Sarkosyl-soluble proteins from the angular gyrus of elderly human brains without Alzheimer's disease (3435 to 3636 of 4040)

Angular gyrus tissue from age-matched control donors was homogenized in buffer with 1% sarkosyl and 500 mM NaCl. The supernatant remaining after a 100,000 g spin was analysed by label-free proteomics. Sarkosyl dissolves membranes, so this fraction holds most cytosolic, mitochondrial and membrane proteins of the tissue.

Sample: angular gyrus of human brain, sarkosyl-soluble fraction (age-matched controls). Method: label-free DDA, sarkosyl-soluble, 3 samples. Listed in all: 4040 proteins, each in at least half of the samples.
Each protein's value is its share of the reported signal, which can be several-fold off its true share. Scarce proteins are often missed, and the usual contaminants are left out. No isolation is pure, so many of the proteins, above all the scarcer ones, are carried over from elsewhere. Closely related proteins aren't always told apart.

rank	gene name	accession	protein name	abundance (ppm)	seen in	annotated in
3435	NDUFV3	P56181	NADH dehydrogenase [ubiquinone] flavoprotein 3, mitochondrial	17	3/3	mitochondrion
3436	KIT	P10721	Mast/stem cell growth factor receptor Kit	17	3/3	cell membrane and cytoplasm
3437	C10orf67	Q8IYJ2	Uncharacterized protein C10orf67, mitochondrial	17	3/3	mitochondrion
3438	TTBK1	Q5TCY1	Tau-tubulin kinase 1	17	3/3	cytoplasm
3439	SLC30A1	Q9Y6M5	Proton-coupled zinc antiporter SLC30A1	17	3/3	cell membrane and basolateral cell membrane
3440	DHODH	Q02127	Dihydroorotate dehydrogenase (quinone), mitochondrial	17	3/3	mitochondrion
3441	ERC2	O15083	ERC protein 2	17	3/3	cytoplasm and synapse
3442	CDH4	P55283	Cadherin-4	17	3/3	cell membrane
3443	NUDT16L1	Q9BRJ7	Tudor-interacting repair regulator protein	17	3/3	nucleus
3444	HBS1L	Q9Y450	HBS1-like protein	17	3/3	cytoplasm
3445	DDR1	Q08345	Epithelial discoidin domain-containing receptor 1	17	3/3	cell membrane and secreted
3446	NEB	P20929	Nebulin	17	3/3	cytoplasm and myofibril
3447	DCAF7	P61962	DDB1- and CUL4-associated factor 7	17	3/3	cytoplasm and nucleus
3448	CBS	P35520	Cystathionine beta-synthase	17	3/3	cytoplasm and nucleus
3449	RTRAF	Q9Y224	RNA transcription, translation and transport factor protein	17	3/3	nucleus and cytoplasm
3450	CPD	O75976	Carboxypeptidase D	17	3/3	cell membrane
3451	PPP1R1B	Q9UD71	Protein phosphatase 1 regulatory subunit 1B	17	3/3	cytoplasm
3452	ZC3HAV1	Q7Z2W4	Zinc finger CCCH-type antiviral protein 1	17	2/3	cytoplasm and nucleus
3453	VASP	P50552	Vasodilator-stimulated phosphoprotein	17	3/3	cytoplasm and cytoskeleton
3454	QPRT	Q15274	Nicotinate-nucleotide pyrophosphorylase [carboxylating]	17	3/3	
3455	PABPC5	Q96DU9	Polyadenylate-binding protein 5	17	3/3	cytoplasm and mitochondrion
3456	TCERG1	O14776	Transcription elongation regulator 1	17	3/3	nucleus
3457	CACNA1B	Q00975	Voltage-dependent N-type calcium channel subunit alpha-1B	17	3/3	membrane
3458	KLHL22	Q53GT1	Kelch-like protein 22	16	3/3	cytoplasm and cytosol
3459	MRPS2	Q9Y399	Small ribosomal subunit protein uS2m	16	3/3	mitochondrion
3460	ADRM1	Q16186	Proteasomal ubiquitin receptor ADRM1	16	3/3	cytoplasm and nucleus
3461	FAH	P16930	Fumarylacetoacetase	16	3/3	
3462	UBE2D1	P51668	Ubiquitin-conjugating enzyme E2 D1	16	3/3	cytoplasm
3463	OLFM3	Q96PB7	Noelin-3	16	3/3	secreted and synapse
3464	PRKCI	P41743	Protein kinase C iota type	16	3/3	cytoplasm and membrane
3465	PEX16	Q9Y5Y5	Peroxisomal membrane protein PEX16	16	3/3	peroxisome
3466	RHCG	Q9UBD6	Ammonium transporter Rh type C	16	2/3	cell membrane and apical cell membrane
3467	TMEM109	Q9BVC6	Voltage-gated monoatomic cation channel TMEM109	16	3/3	nucleus and endoplasmic reticulum
3468	PTEN	P60484	Phosphatidylinositol 3,4,5-trisphosphate 3-phosphatase and dual-specificity protein phosphatase PTEN	16	3/3	cytoplasm and nucleus
3469	GABRB1	P18505	Gamma-aminobutyric acid receptor subunit beta-1	16	3/3	postsynaptic cell membrane and cell membrane
3470	DAPK1	P53355	Death-associated protein kinase 1	16	3/3	cytoplasm and cytoskeleton
3471	PSMD9	O00233	26S proteasome non-ATPase regulatory subunit 9	16	3/3	
3472	SERPINF1	P36955	Pigment epithelium-derived factor	16	3/3	secreted and melanosome
3473	KHSRP	Q92945	Far upstream element-binding protein 2	16	3/3	nucleus and cytoplasm
3474	TTC21A	Q8NDW8	Tetratricopeptide repeat protein 21A	16	3/3	
3475	WWC3	Q9ULE0	Protein WWC3	16	3/3	cytoplasm and cytosol
3476	MRRF	Q96E11	Ribosome-recycling factor, mitochondrial	16	3/3	mitochondrion
3477	ERH	P84090	Enhancer of rudimentary homolog	16	3/3	nucleus
3478	MTX3	Q5HYI7	Metaxin-3	16	3/3	mitochondrion
3479	ELMOD1	Q8N336	ELMO domain-containing protein 1	16	3/3	
3480	IGHG4	P01861	Immunoglobulin heavy constant gamma 4	16	2/3	secreted and cell membrane
3481	HNRNPUL1	Q9BUJ2	Heterogeneous nuclear ribonucleoprotein U-like protein 1	16	3/3	nucleus
3482	MTREX	P42285	Exosome RNA helicase MTR4	16	3/3	nucleus and nucleoplasm
3483	NCOA5	Q9HCD5	Nuclear receptor coactivator 5	16	3/3	nucleus
3484	ISYNA1	Q9NPH2	Inositol-3-phosphate synthase 1	16	3/3	cytoplasm
3485	RASSF7	Q02833	Ras association domain-containing protein 7	16	3/3	cytoplasm and cytoskeleton
3486	TYRO3	Q06418	Tyrosine-protein kinase receptor TYRO3	16	3/3	cell membrane
3487	NAGA	P17050	Alpha-N-acetylgalactosaminidase	16	3/3	lysosome
3488	PIGT	Q969N2	GPI-anchor transamidase component PIGT	16	3/3	endoplasmic reticulum
3489	LMF2	Q9BU23	Lipase maturation factor 2	16	3/3	endoplasmic reticulum
3490	ADCY8	P40145	Adenylate cyclase type 8	16	3/3	cell membrane and basolateral cell membrane
3491	SLC30A9	Q6PML9	Proton-coupled zinc antiporter SLC30A9, mitochondrial	16	3/3	mitochondrion and nucleus
3492	ATG2A	Q2TAZ0	Autophagy-related protein 2 homolog A	16	2/3	preautophagosomal structure membrane and lipid droplet
3493	CFAP20	Q9Y6A4	Cilia- and flagella-associated protein 20	16	3/3	nucleus and cytoplasm
3494	NRP1	O14786	Neuropilin-1	16	3/3	secreted and mitochondrion
3495	OLFM1	Q99784	Noelin	15	3/3	secreted and synapse
3496	THBS1	P07996	Thrombospondin-1	15	3/3	secreted and cell surface
3497	HMBS	P08397	Porphobilinogen deaminase	15	3/3	cytoplasm and cytosol
3498	C1orf198	Q9H425	Uncharacterized protein C1orf198	15	3/3	cytoplasm
3499	PSMB4	P28070	Proteasome subunit beta type-4	15	3/3	cytoplasm and nucleus
3500	ELP5	Q8TE02	Elongator complex protein 5	15	3/3	nucleus and cytoplasm
3501	QKI	Q96PU8	KH domain-containing RNA-binding protein QKI	15	3/3	nucleus and cytoplasm
3502	MOB2	Q70IA6	MOB kinase activator 2	15	3/3	nucleus and cytoplasm
3503	SIK3	Q9Y2K2	Serine/threonine-protein kinase SIK3	15	3/3	cytoplasm
3504	LINGO2	Q7L985	Leucine-rich repeat and immunoglobulin-like domain-containing nogo receptor-interacting protein 2	15	3/3	membrane
3505	STAT6	P42226	Signal transducer and activator of transcription 6	15	3/3	cytoplasm and nucleus
3506	SEC63	Q9UGP8	Translocation protein SEC63 homolog	15	3/3	endoplasmic reticulum
3507	UNC119	Q13432	Protein unc-119 homolog A	15	3/3	cytoplasm and cytoskeleton
3508	LZTS1	Q9Y250	Leucine zipper putative tumor suppressor 1	15	3/3	cytoplasm and cell membrane
3509	SLC25A19	Q9HC21	Mitochondrial thiamine pyrophosphate carrier	15	3/3	mitochondrion
3510	UMPS	P11172	Uridine 5'-monophosphate synthase	15	3/3	
3511	TOP1	P11387	DNA topoisomerase 1	15	3/3	nucleus and nucleolus
3512	LSM2	Q9Y333	U6 snRNA-associated Sm-like protein LSm2	15	3/3	nucleus
3513	SRSF9	Q13242	Serine/arginine-rich splicing factor 9	15	2/3	nucleus
3514	CHTOP	Q9Y3Y2	Chromatin target of PRMT1 protein	15	3/3	nucleus and nucleolus
3515	KDM1A	O60341	Lysine-specific histone demethylase 1A	15	3/3	nucleus and chromosome
3516	HMGA1	P17096	High mobility group protein HMG-I/HMG-Y	15	3/3	nucleus and chromosome
3517	PLCXD3	Q63HM9	PI-PLC X domain-containing protein 3	15	3/3	cytoplasm
3518	NUDT19	A8MXV4	Acyl-coenzyme A diphosphatase NUDT19	15	3/3	peroxisome
3519	RBM3	P98179	RNA-binding protein 3	15	3/3	nucleus and cytoplasm
3520	BRINP2	Q9C0B6	BMP/retinoic acid-inducible neural-specific protein 2	15	3/3	secreted
3521	CSNK1E	P49674	Casein kinase I isoform epsilon	15	3/3	cytoplasm and nucleus
3522	TMEM181	Q9P2C4	Transmembrane protein 181	15	3/3	membrane
3523	ABCA3	Q99758	Phospholipid-transporting ATPase ABCA3	15	3/3	endosome and multivesicular body membrane
3524	FOCAD	Q5VW36	Focadhesin	15	3/3	cell junction and focal adhesion
3525	IK	Q13123	Protein Red	15	3/3	nucleus and nucleoplasm
3526	CISD3	P0C7P0	CDGSH iron-sulfur domain-containing protein 3, mitochondrial	15	3/3	mitochondrion
3527	HOOK3	Q86VS8	Protein Hook homolog 3	15	3/3	cytoplasm and cytoskeleton
3528	TAPBP	O15533	Tapasin	15	3/3	endoplasmic reticulum
3529	DGKI	O75912	Diacylglycerol kinase iota	15	2/3	cell projection and axon
3530	FLT1	P17948	Vascular endothelial growth factor receptor 1	15	2/3	cell membrane and endosome
3531	GLB1	P16278	Beta-galactosidase	15	3/3	lysosome and cytoplasm
3532	SEC23IP	Q9Y6Y8	SEC23-interacting protein	14	3/3	cytoplasmic vesicle and copii-coated vesicle membrane
3533	TERF2IP	Q9NYB0	Telomeric repeat-binding factor 2-interacting protein 1	14	3/3	nucleus and cytoplasm
3534	CIAO3	Q9H6Q4	Cytosolic iron-sulfur assembly component 3	14	3/3	
3535	RGS17	Q9UGC6	Regulator of G-protein signaling 17	14	3/3	membrane and synapse
3536	SHFL	Q9NUL5	Shiftless antiviral inhibitor of ribosomal frameshifting protein	14	3/3	cytoplasm and nucleus
3537	NSDHL	Q15738	Sterol-4-alpha-carboxylate 3-dehydrogenase, decarboxylating	14	3/3	endoplasmic reticulum and lipid droplet
3538	INPP5K	Q9BT40	Inositol polyphosphate 5-phosphatase K	14	3/3	endoplasmic reticulum and cytoplasm
3539	CIC	Q96RK0	Protein capicua homolog	14	2/3	nucleus
3540	BNIP2	Q12982	BCL2/adenovirus E1B 19 kDa protein-interacting protein 2	14	2/3	cytoplasm and perinuclear region
3541	TMEM68	Q96MH6	DGAT1/2-independent enzyme synthesizing storage lipids	14	2/3	endoplasmic reticulum
3542	B4GAT1	O43505	Beta-1,4-glucuronyltransferase 1	14	3/3	Golgi
3543	CARMIL1	Q5VZK9	F-actin-uncapping protein LRRC16A	14	2/3	cytoplasm and cytoskeleton
3544	S1PR5	Q9H228	Sphingosine 1-phosphate receptor 5	14	3/3	cell membrane
3545	TMEM120A	Q9BXJ8	Transmembrane protein 120A	14	3/3	cell membrane and nucleus
3546	SMG1	Q96Q15	Serine/threonine-protein kinase SMG1	14	3/3	nucleus and cytoplasm
3547	SRSF11	Q05519	Serine/arginine-rich splicing factor 11	14	3/3	nucleus
3548	ADGRG1	Q9Y653	Adhesion G-protein coupled receptor G1	14	3/3	cell membrane and secreted
3549	CALU	O43852	Calumenin	14	3/3	endoplasmic reticulum and Golgi
3550	PDZD8	Q8NEN9	PDZ domain-containing protein 8	14	3/3	endoplasmic reticulum
3551	KISS1	Q15726	Metastasis-suppressor KiSS-1	14	3/3	secreted
3552	PNCK	Q6P2M8	Calcium/calmodulin-dependent protein kinase type 1B	14	3/3	cytoplasm and nucleus
3553	RABGGTB	P53611	Geranylgeranyl transferase type-2 subunit beta	14	3/3	
3554	EIF2B2	P49770	Translation initiation factor eIF2B subunit beta	14	3/3	cytoplasm and cytosol
3555	AKAP5	P24588	A-kinase anchor protein 5	14	3/3	postsynaptic recycling endosome membrane and cell projection
3556	UNC5A	Q6ZN44	Netrin receptor UNC5A	14	3/3	cell membrane and membrane raft
3557	GALNT2	Q10471	Polypeptide N-acetylgalactosaminyltransferase 2	14	3/3	Golgi and secreted
3558	DTYMK	P23919	Thymidylate kinase	14	3/3	
3559	BLTP3B	A0JNW5	Bridge-like lipid transfer protein family member 3B	14	3/3	cytoplasm and cytosol
3560	PPIP5K1	Q6PFW1	Inositol hexakisphosphate and diphosphoinositol-pentakisphosphate kinase 1	14	3/3	cytoplasm and cytosol
3561	CRELD1	Q96HD1	Protein disulfide isomerase CRELD1	14	3/3	membrane
3562	NECTIN2	Q92692	Nectin-2	14	3/3	cell membrane
3563	SESTD1	Q86VW0	SEC14 domain and spectrin repeat-containing protein 1	14	3/3	
3564	RALYL	Q86SE5	RNA-binding Raly-like protein	14	3/3	
3565	FAM114A2	Q9NRY5	Protein FAM114A2	14	3/3	
3566	LCP1	P13796	Plastin-2	14	3/3	cytoplasm and cytoskeleton
3567	UBA52	P62987	Ubiquitin-ribosomal protein eL40 fusion protein	14	3/3	cytoplasm and nucleus
3568	ZNF318	Q5VUA4	Zinc finger protein 318	14	3/3	nucleus
3569	GRM1	Q13255	Metabotropic glutamate receptor 1	13	3/3	cell membrane and postsynaptic cell membrane
3570	FUNDC1	Q8IVP5	FUN14 domain-containing protein 1	13	3/3	mitochondrion
3571	NEK9	Q8TD19	Serine/threonine-protein kinase Nek9	13	3/3	cytoplasm and nucleus
3572	NT5C2	P49902	Cytosolic purine 5'-nucleotidase	13	3/3	cytoplasm and cytosol
3573	ZFYVE9	O95405	Zinc finger FYVE domain-containing protein 9	13	3/3	cytoplasm and early endosome membrane
3574	FERRY3	Q9NQ89	Ferry endosomal RAB5 effector complex subunit 3	13	2/3	cytoplasm and early endosome
3575	DHX36	Q9H2U1	ATP-dependent DNA/RNA helicase DHX36	13	3/3	nucleus and cytoplasm
3576	TMCC2	O75069	Transmembrane and coiled-coil domains protein 2	13	3/3	endoplasmic reticulum
3577	MAGOH	P61326	Protein mago nashi homolog	13	3/3	nucleus and cytoplasm
3578	BBS9	Q3SYG4	Protein PTHB1	13	3/3	cytoplasm and cytoskeleton
3579	HDGF	P51858	Hepatoma-derived growth factor	13	3/3	nucleus and cytoplasm
3580	CSNK1G3	Q9Y6M4	Casein kinase I isoform gamma-3	13	3/3	cytoplasm
3581	SUPT6H	Q7KZ85	Transcription elongation factor SPT6	13	2/3	nucleus
3582	STX18	Q9P2W9	Syntaxin-18	13	3/3	endoplasmic reticulum and Golgi
3583	GGT3P	A6NGU5	Putative glutathione hydrolase 3 proenzyme	13	3/3	membrane
3584	CFAP43	Q8NDM7	Cilia- and flagella-associated protein 43	13	3/3	cell projection and cilium
3585	UNG	P13051	Uracil-DNA glycosylase	13	3/3	mitochondrion and nucleus
3586	SLC20A2	Q08357	Sodium-dependent phosphate transporter 2	13	3/3	cell membrane and apical cell membrane
3587	CDK5RAP3	Q96JB5	CDK5 regulatory subunit-associated protein 3	13	3/3	endoplasmic reticulum and cytoplasm
3588	ALG9	Q9H6U8	Alpha-1,2-mannosyltransferase ALG9	13	3/3	endoplasmic reticulum
3589	ATRNL1	Q5VV63	Attractin-like protein 1	13	3/3	membrane
3590	ARMH3	Q5T2E6	Armadillo-like helical domain-containing protein 3	13	3/3	Golgi and cytoplasm
3591	COQ3	Q9NZJ6	Ubiquinone biosynthesis O-methyltransferase, mitochondrial	13	3/3	mitochondrion
3592	TRIP12	Q14669	E3 ubiquitin-protein ligase TRIP12	13	3/3	nucleus and nucleoplasm
3593	JAM2	P57087	Junctional adhesion molecule B	13	3/3	cell membrane and cell junction
3594	FKBP5	Q13451	Peptidyl-prolyl cis-trans isomerase FKBP5	13	3/3	cytoplasm and nucleus
3595	DGUOK	Q16854	Deoxyguanosine kinase, mitochondrial	13	3/3	mitochondrion
3596	SPEG	Q15772	Striated muscle preferentially expressed protein kinase	13	3/3	nucleus
3597	CEP290	O15078	Centrosomal protein of 290 kDa	13	3/3	cytoplasm and cytoskeleton
3598	KIFBP	Q96EK5	KIF-binding protein	13	3/3	cytoplasm and cytoskeleton
3599	SORCS2	Q96PQ0	VPS10 domain-containing receptor SorCS2	13	3/3	cell membrane and cell projection
3600	MSRB2	Q9Y3D2	Methionine-R-sulfoxide reductase B2, mitochondrial	13	3/3	mitochondrion
3601	ALYREF	Q86V81	THO complex subunit 4	13	3/3	nucleus and cytoplasm
3602	LPCAT2	Q7L5N7	Lysophosphatidylcholine acyltransferase 2	13	3/3	endoplasmic reticulum and Golgi
3603	SWAP70	Q9UH65	Switch-associated protein 70	13	3/3	cytoplasm and cell membrane
3604	AKR1C1	Q04828	Aldo-keto reductase family 1 member C1	13	3/3	cytoplasm and cytosol
3605	SUMF2	Q8NBJ7	Inactive C-alpha-formylglycine-generating enzyme 2	13	3/3	endoplasmic reticulum
3606	SRRT	Q9BXP5	Serrate RNA effector molecule homolog	13	3/3	nucleus and nucleoplasm
3607	DHRS4	Q9BTZ2	Dehydrogenase/reductase SDR family member 4	13	3/3	peroxisome and nucleus
3608	RABGEF1	Q9UJ41	Rab5 GDP/GTP exchange factor	13	3/3	cytoplasm and early endosome
3609	TBC1D1	Q86TI0	TBC1 domain family member 1	13	3/3	nucleus
3610	PDZD7	Q9H5P4	PDZ domain-containing protein 7	13	3/3	cell projection and cilium
3611	SPTLC2	O15270	Serine palmitoyltransferase 2	13	3/3	endoplasmic reticulum
3612	FAM120C	Q9NX05	Constitutive coactivator of PPAR-gamma-like protein 2	13	3/3	
3613	ATG9A	Q7Z3C6	Autophagy-related protein 9A	13	3/3	preautophagosomal structure membrane and cytoplasmic vesicle
3614	IP6K1	Q92551	Inositol hexakisphosphate kinase 1	13	3/3	cytoplasm and nucleus
3615	BLTP3A	Q6BDS2	Bridge-like lipid transfer protein family member 3A	13	3/3	late endosome
3616	RECQL	P46063	ATP-dependent DNA helicase Q1	13	3/3	nucleus
3617	POTEJ	P0CG39	POTE ankyrin domain family member J	13	2/3	
3618	KIF15	Q9NS87	Kinesin-like protein KIF15	13	3/3	cytoplasm and cytoskeleton
3619	FMNL1	O95466	Formin-like protein 1	13	3/3	cytoplasm and cell membrane
3620	THSD7A	Q9UPZ6	Thrombospondin type-1 domain-containing protein 7A	13	3/3	cell membrane and cell projection
3621	MRPL38	Q96DV4	Large ribosomal subunit protein mL38	13	3/3	mitochondrion
3622	PHF5A	Q7RTV0	PHD finger-like domain-containing protein 5A	13	3/3	nucleus
3623	LRFN5	Q96NI6	Leucine-rich repeat and fibronectin type-III domain-containing protein 5	13	3/3	membrane
3624	ATOX1	O00244	Copper transport protein ATOX1	13	3/3	
3625	MAN2A2	P49641	Alpha-mannosidase 2x	13	3/3	Golgi
3626	NDUFAF6	Q330K2	NADH dehydrogenase (ubiquinone) complex I, assembly factor 6	13	3/3	mitochondrion and cytoplasm
3627	COA1	Q9GZY4	Cytochrome c oxidase assembly factor 1 homolog	13	3/3	mitochondrion
3628	TAOK2	Q9UL54	Serine/threonine-protein kinase TAO2	13	3/3	cytoplasmic vesicle membrane and cytoplasm
3629	MAGI3	Q5TCQ9	Membrane-associated guanylate kinase, WW and PDZ domain-containing protein 3	12	3/3	cell membrane and cell junction
3630	ABCA8	O94911	ABC-type organic anion transporter ABCA8	12	3/3	cell membrane and basolateral cell membrane
3631	GPC5	P78333	Glypican-5	12	3/3	cell membrane and secreted
3632	CHN1	P15882	N-chimaerin	12	3/3	
3633	FSIP2	Q5CZC0	Fibrous sheath-interacting protein 2	12	2/3	
3634	IDS	P22304	Iduronate 2-sulfatase	12	2/3	lysosome
3635	SRSF5	Q13243	Serine/arginine-rich splicing factor 5	12	3/3	nucleus
3636	NUCKS1	Q9H1E3	Nuclear ubiquitous casein and cyclin-dependent kinase substrate 1	12	3/3	nucleus and chromosome